## Day 11 of hepatic differentiation versus undifferentiated human Ff-I01 iPSCs [1-200 of 5209]

Human Ff-I01 induced pluripotent stem cells were differentiated into hepatocyte-like cells through a stepwise 2D protocol. Day 11 falls in the hepatic endoderm phase, before the cells become immature hepatocyte-like cells. Whole-cell proteomes are compared with those of the undifferentiated cells, with stage-specific media as part of the protocol.

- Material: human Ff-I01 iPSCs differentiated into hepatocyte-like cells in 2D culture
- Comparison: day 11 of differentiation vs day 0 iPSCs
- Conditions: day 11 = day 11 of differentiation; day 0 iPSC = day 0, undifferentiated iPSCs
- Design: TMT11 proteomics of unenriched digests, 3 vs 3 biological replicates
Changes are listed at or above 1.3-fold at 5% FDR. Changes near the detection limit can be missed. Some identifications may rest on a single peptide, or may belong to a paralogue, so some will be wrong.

Of 8442 proteins tested, 2636 were higher and 2573 lower in “day 11” than in “day 0 iPSC”.

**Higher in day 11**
S100A16: 72x; GSTA1: 63x; SLC39A5: 62x; S100A14: 61x; HABP2: 60x; FN1: 51x; CAPN6: 48x; C6orf163: 44x; CA4: 44x; PDZK1: 44x; MUSTN1: 43x.
PLA2G12B: 43x; GPATCH3: 37x; WNT11: 37x; AHNAK: 36x; NPNT: 35x; CCDC110: 35x; PDGFRA: 34x; CCDC175: 33x; SP8: 32x; CDH6: 32x; UGT2B11: 32x.
MTTP: 31x; CD99: 31x; SCD5: 30x; CUBN: 30x; GLIPR2: 30x; AMN: 30x; COL4A2: 28x; TAFA4: 28x; COL4A1: 27x; SLC6A4: 26x; IHH: 26x.
CYP4X1: 26x; HNF4A: 25x; SLC2A3: 24x; SOAT1: 23x; SERPINE2: 23x; VCAN: 21x; CCKBR: 21x; DUSP9: 21x; LAMB1: 21x; TGFB2: 20x; F7: 20x.
VWCE: 19x; SDC4: 19x; ALDH1A1: 19x; PITX2: 19x; RAB17: 19x; SLC7A5: 18x; F10: 18x; SLC22A3: 18x; CEBPA: 17x; LEFTY2: 17x; PNPLA3: 17x.
COL4A5: 17x; CPN1: 17x; BPNT2: 17x; ANXA2: 17x; FLRT2: 17x; EPSTI1: 16x; BMP2: 16x; H1-0: 16x; AGPAT3: 16x; COL18A1: 15x; B4GALT5: 15x.
MDK: 15x; LRP2: 14x; CTSE: 14x; NPTXR: 14x; DYNC1I1: 14x; NRGN: 14x; ANGPT1: 14x; KRT19: 14x; EGFLAM: 14x; NODAL: 13x; FLRT3: 13x.
PPIC: 13x; MYOF: 13x; ELOVL1: 13x; PCDH7: 13x; DSC2: 13x; CKM: 13x; REEP6: 13x; EFHD1: 13x; CTSB: 13x; SUN2: 13x; SPOCK3: 13x.
DENND2C: 13x; C12orf75: 13x; VCAM1: 13x; PORCN: 13x; PKP2: 12x; SLC39A7: 12x; NEB: 12x; SPTLC3: 12x; HMOX1: 12x; MRC2: 12x; B4GALT1: 12x.
YPEL2: 12x.

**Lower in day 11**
SOX2: 170x; THY1: 67x; POU5F1: 66x; TRIM22: 60x; SLC7A3: 54x; SNCG: 44x; FGF2: 44x; UBE2L6: 42x; LCK: 36x; CKMT1A: 34x; DPPA4: 33x; HSP90AB4P: 31x; PYCARD: 29x; LRAT: 24x; ATP1A2: 23x; ADD2: 22x; SFRP2: 20x; VAT1L: 19x; PSAT1: 19x; RIMKLB: 19x; KCTD14: 19x; TUBA4A: 18x; FBP1: 18x; CRABP1: 18x; PTPRZ1: 18x.
GNG4: 16x; NOVA2: 16x; MOCOS: 16x; CDCA7L: 15x; SIX4: 15x; L1TD1: 15x; RRM2: 14x; UCHL1: 14x; TCEAL2: 14x; SH3GL3: 13x; PIPOX: 13x; SOX3: 13x; TYMS: 13x; NFYA: 13x; SNCB: 13x; GAP43: 12x; HPRT1: 12x; RIN1: 12x; MT1X: 12x; BCAT1: 12x; KIF5A: 12x; COTL1: 11x; ACBD7: 11x; KPNA2: 11x; PMEL: 11x.
FHL1: 11x; TK1: 11x; PTTG1: 11x; SYN3: 11x; ASNS: 11x; FHL2: 11x; CAMKV: 10x; DHFR: 10x; SYN2: 10x; ADISSP: 10x; SLC7A1: 10x; TACC3: 9.8x; VSNL1: 9.7x; RMI2: 9.6x; LRIG1: 9.5x; BUB1B: 9.3x; DUT: 9.2x; KIF11: 9.2x; TFAP4: 9.2x; VRTN: 9x; UBE2C: 9x; SLC1A5: 9x; OIP5: 8.9x; VAV3: 8.9x; TTK: 8.6x.
GMNN: 8.6x; TUBAL3: 8.6x; SALL2: 8.5x; GGCT: 8.4x; POLR3G: 8.3x; DPYSL2: 8.3x; RNF7: 8.2x; TIPIN: 8.1x; ECT2: 8.1x; UGP2: 8.1x; MAPRE2: 8x; BUB1: 8x; NME2: 7.9x; DLGAP5: 7.7x; NES: 7.7x; FABP3: 7.6x; TMSB15B: 7.6x; MAP2: 7.5x; CORO2B: 7.4x; LIMD2: 7.4x; CADM2: 7.4x; GFPT2: 7.2x; NAV1: 7.1x; DNA2: 7.1x; UBE2T: 7.1x.

Early hepatic and lipid-handling proteins rise, including GSTA1, HABP2, MTTP, PLA2G12B and UGT2B11. The cubilin–amnionless receptor (CUBN, AMN) also increases; it is typical of absorptive endoderm epithelia. Pluripotency proteins SOX2, POU5F1 and DPPA4 are strongly reduced.